## 3-Methylcrotonyl-CoA

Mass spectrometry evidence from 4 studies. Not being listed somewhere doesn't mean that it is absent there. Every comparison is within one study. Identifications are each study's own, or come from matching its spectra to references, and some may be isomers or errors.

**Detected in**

  liver (Danio rerio)	1 study
  cultured cells (Escherichia coli)	1 study
  liver (Mus musculus)	1 study

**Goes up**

  ndufs2-/- vs wild type, in whole 7-day-old zebrafish larvae: quantified only in ndufs2 mutant (n=3)